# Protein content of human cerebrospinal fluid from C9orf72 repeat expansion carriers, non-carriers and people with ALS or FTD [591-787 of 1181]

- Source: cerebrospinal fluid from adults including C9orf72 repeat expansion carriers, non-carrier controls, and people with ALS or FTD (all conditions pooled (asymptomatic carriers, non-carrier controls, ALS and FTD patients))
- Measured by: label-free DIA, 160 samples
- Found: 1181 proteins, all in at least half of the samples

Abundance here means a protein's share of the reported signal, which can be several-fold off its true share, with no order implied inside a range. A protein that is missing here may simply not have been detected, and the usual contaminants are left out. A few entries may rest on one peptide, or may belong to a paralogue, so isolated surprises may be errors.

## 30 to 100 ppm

| gene | protein name |
| --- | --- |
| C4BPA | C4b-binding protein alpha chain |
| CBLN2 | Cerebellin-2 |
| FBLN7 | Fibulin-7 |
| FGL2 | Fibroleukin |
| GPR158 | Metabotropic glycine receptor |
| GSTP1 | Glutathione S-transferase P |
| IGHD | Immunoglobulin heavy constant delta |
| LAMB1 | Laminin subunit beta-1 |
| LAMC1 | Laminin subunit gamma-1 |
| LFNG | Beta-1,3-N-acetylglucosaminyltransferase lunatic fringe |
| LSR | Lipolysis-stimulated lipoprotein receptor |
| MARCKS | Myristoylated alanine-rich C-kinase substrate |
| NAGLU | Alpha-N-acetylglucosaminidase |
| NICOL1 | NELL2-interacting cell ontogeny regulator 1 |
| NID1 | Nidogen-1 |
| NRN1 | Neuritin |
| PCDHGC3 | Protocadherin gamma-C3 |
| PCSK1 | Neuroendocrine convertase 1 |
| PDIA3 | Protein disulfide-isomerase A3 |
| PODXL2 | Podocalyxin-like protein 2 |
| PON3 | Serum paraoxonase/lactonase 3 |
| PROC | Vitamin K-dependent protein C |
| SEMA3B | Semaphorin-3B |
| SERPINE2 | Glia-derived nexin |

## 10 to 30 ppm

| gene | name |
| --- | --- |
| ABI3BP | Target of Nesh-SH3 |
| ACYP2 | Acylphosphatase-2 |
| ADAM11 | Disintegrin and metalloproteinase domain-containing protein 11 |
| ADAMTS1 | A disintegrin and metalloproteinase with thrombospondin motifs 1 |
| ADGRB1 | Adhesion G protein-coupled receptor B1 |
| APOC2 | Apolipoprotein C-II |
| ASPH | Aspartyl/asparaginyl beta-hydroxylase |
| B3GALNT1 | UDP-GalNAc:beta-1,3-N-acetylgalactosaminyltransferase 1 |
| BAMBI | BMP and activin membrane-bound inhibitor homolog |
| BCHE | Cholinesterase |
| BDNF | Neurotrophic factor BDNF precursor form |
| C1QL3 | Complement C1q-like protein 3 |
| C1QTNF1 | Complement C1q tumor necrosis factor-related protein 1 |
| C1QTNF3 | Complement C1q tumor necrosis factor-related protein 3 |
| C1QTNF4 | Complement C1q tumor necrosis factor-related protein 4 |
| C1QTNF5 | Complement C1q tumor necrosis factor-related protein 5 |
| CA11 | Carbonic anhydrase-related protein 11 |
| CACHD1 | VWFA and cache domain-containing protein 1 |
| CALB1 | Calbindin |
| CBR1 | Carbonyl reductase [NADPH] 1 |
| CCN2 | CCN family member 2 |
| CD99L2 | CD99 antigen-like protein 2 |
| CDH10 | Cadherin-10 |
| CDH5 | Cadherin-5 |
| CDH6 | Cadherin-6 |
| CDH8 | Cadherin-8 |
| CFHR4 | Complement factor H-related protein 4 |
| CHI3L2 | Chitinase-3-like protein 2 |
| CHRD | Chordin |
| CHST15 | Carbohydrate sulfotransferase 15 |
| CLN5 | Bis(monoacylglycero)phosphate synthase CLN5 |
| CLSTN2 | Calsyntenin-2 |
| CLSTN3 | Calsyntenin-3 |
| CNTN3 | Contactin-3 |
| CNTN4 | Contactin-4 |
| COL12A1 | Collagen alpha-1(XII) chain |
| COL15A1 | Collagen alpha-1(XV) chain |
| COL6A2 | Collagen alpha-2(VI) chain |
| COTL1 | Coactosin-like protein |
| CSPG4 | Chondroitin sulfate proteoglycan 4 |
| CST6 | Cystatin-M |
| CTSC | Dipeptidyl peptidase 1 |
| CTSS | Cathepsin S |
| CXCL12 | Stromal cell-derived factor 1 |
| CXCL16 | C-X-C motif chemokine 16 |
| DBI | Acyl-CoA-binding protein |
| DDAH1 | N(G),N(G)-dimethylarginine dimethylaminohydrolase 1 |
| DIPK1C | Divergent protein kinase domain 1C |
| DLK2 | Protein delta homolog 2 |
| DPP6 | A-type potassium channel modulatory protein DPP6 |
| DSC2 | Desmocollin-2 |
| EFNA3 | Ephrin-A3 |
| EFNB1 | Ephrin-B1 |
| EFNB2 | Ephrin-B2 |
| ENPP5 | Ectonucleotide pyrophosphatase/phosphodiesterase family member 5 |
| EPHA5 | Ephrin type-A receptor 5 |
| EPHA7 | Ephrin type-A receptor 7 |
| EPHB6 | Ephrin type-B receptor 6 |
| ERAP1 | Endoplasmic reticulum aminopeptidase 1 |
| ESAM | Endothelial cell-selective adhesion molecule |
| FBN1 | Fibrillin-1 |
| FOLR2 | Folate receptor beta |
| FSTL5 | Follistatin-related protein 5 |
| FTL | Ferritin light chain |
| GALNT18 | Polypeptide N-acetylgalactosaminyltransferase 18 |
| GAS2L2 | GAS2-like protein 2 |
| GNS | N-acetylglucosamine-6-sulfatase |
| GOLIM4 | Golgi integral membrane protein 4 |
| GOT2 | Aspartate aminotransferase, mitochondrial |
| GPLD1 | Phosphatidylinositol-glycan-specific phospholipase D |
| GSS | Glutathione synthetase |
| HAVCR2 | Hepatitis A virus cellular receptor 2 |
| HGFAC | Hepatocyte growth factor activator serine protease |
| HLA-A | HLA class I histocompatibility antigen, A alpha chain |
| HS6ST3 | Heparan-sulfate 6-O-sulfotransferase 3 |
| HSP90AA1 | Heat shock protein HSP 90-alpha |
| HSPA13 | Heat shock 70 kDa protein 13 |
| IGHV1-18 | Immunoglobulin heavy variable 1-18 |
| IGHV1-3 | Immunoglobulin heavy variable 1-3 |
| IGHV2-26 | Immunoglobulin heavy variable 2-26 |
| IGHV2-5 | Immunoglobulin heavy variable 2-5 |
| IGHV3-43 | Immunoglobulin heavy variable 3-43 |
| IGKV1-27 | Immunoglobulin kappa variable 1-27 |
| IGKV1-37/IGKV1D-37 | Probable non-functional immunoglobulinn kappa variable 1-37 |
| IGKV1D-13/IGKV1-13 | Immunoglobulin kappa variable 1D-13 |
| IGLV1-36 | Immunoglobulin lambda variable 1-36 |
| IGLV2-11 | Immunoglobulin lambda variable 2-11 |
| IL1RAP | Interleukin-1 receptor accessory protein |
| IMPA1 | Inositol monophosphatase 1 |
| ITM2B | Integral membrane protein 2B |
| KHSRP | Far upstream element-binding protein 2 |
| KIAA0319L | Dyslexia-associated protein KIAA0319-like protein |
| KIAA1549L | UPF0606 protein KIAA1549L |
| KLK11 | Kallikrein-11 |
| LAIR1 | Leukocyte-associated immunoglobulin-like receptor 1 |
| LAMA1 | Laminin subunit alpha-1 |
| LBP | Lipopolysaccharide-binding protein |
| LCP1 | Plastin-2 |
| LGALS3 | Galectin-3 |
| LMAN1 | Protein ERGIC-53 |
| LOX | Protein-lysine 6-oxidase |
| LRP11 | Low-density lipoprotein receptor-related protein 11 |
| LTBP1 | Latent-transforming growth factor beta-binding protein 1 |
| LTF | Lactotransferrin |
| MAG | Myelin-associated glycoprotein |
| MDH2 | Malate dehydrogenase, mitochondrial |
| MENT | Protein MENT |
| METRNL | Meteorin-like protein |
| MGAT2 | Alpha-1,6-mannosyl-glycoprotein 2-beta-N-acetylglucosaminyltransferase |
| MLEC | Malectin |
| MRC1 | Macrophage mannose receptor 1 |
| MSN | Moesin |
| MST1 | Hepatocyte growth factor-like protein |
| MT3 | Metallothionein-3 |
| MYDGF | Myeloid-derived growth factor |
| MYH13 | Myosin-13 |
| NAGA | Alpha-N-acetylgalactosaminidase |
| NCSTN | Nicastrin |
| NDRG4 | Protein NDRG4 |
| NENF | Neudesin |
| NME2 | Nucleoside diphosphate kinase B |
| NPTN | Neuroplastin |
| NRP1 | Neuropilin-1 |
| NRP2 | Neuropilin-2 |
| NTRK3 | NT-3 growth factor receptor |
| NXPH4 | Neurexophilin-4 |
| OLFM2 | Noelin-2 |
| PAPLN | Papilin |
| PCDH10 | Protocadherin-10 |
| PCDH7 | Protocadherin-7 |
| PCDH9 | Protocadherin-9 |
| PCDHGC5 | Protocadherin gamma-C5 |
| PCP4 | Calmodulin regulator protein PCP4 |
| PDYN | Proenkephalin-B |
| PFN1 | Profilin-1 |
| PGAM1 | Phosphoglycerate mutase 1 |
| PHB2 | Prohibitin-2 |
| PIANP | PILR alpha-associated neural protein |
| PITHD1 | PITH domain-containing protein 1 |
| PLBD2 | Putative phospholipase B-like 2 |
| PLEKHB1 | Pleckstrin homology domain-containing family B member 1 |
| PLOD3 | Multifunctional procollagen lysine hydroxylase and glycosyltransferase LH3 |
| PRAP1 | Proline-rich acidic protein 1 |
| PROZ | Vitamin K-dependent protein Z |
| PSAT1 | Phosphoserine aminotransferase |
| PVALB | Parvalbumin alpha |
| PVR | Poliovirus receptor |
| RNASE2 | Non-secretory ribonuclease |
| RTBDN | Retbindin |
| S100A6 | Protein S100-A6 |
| SCN3B | Sodium channel regulatory subunit beta-3 |
| SCN4B | Sodium channel regulatory subunit beta-4 |
| SEMA6D | Semaphorin-6D |
| SFRP4 | Secreted frizzled-related protein 4 |
| SIGLEC14 | Sialic acid-binding Ig-like lectin 14 |
| SLC39A10 | Zinc transporter ZIP10 |
| SLC3A2 | Amino acid transporter heavy chain SLC3A2 |
| SLC5A5 | Sodium/iodide cotransporter |
| SLITRK4 | SLIT and NTRK-like protein 4 |
| SLPI | Antileukoproteinase |
| SMOC1 | SPARC-related modular calcium-binding protein 1 |
| SMPDL3B | Acid sphingomyelinase-like phosphodiesterase 3b |
| SORL1 | Sortilin-related receptor |
| SORT1 | Sortilin |
| SPRN | Shadow of prion protein |
| TALDO1 | Transaldolase |
| THBS2 | Thrombospondin-2 |
| TMEM132C | Transmembrane protein 132C |
| TMEM59L | Transmembrane protein 59-like |
| TREM2 | Triggering receptor expressed on myeloid cells 2 |
| TWSG1 | Twisted gastrulation protein homolog 1 |
| UBE2V1 | Ubiquitin-conjugating enzyme E2 variant 1 |
| YIPF3 | Protein YIPF3 |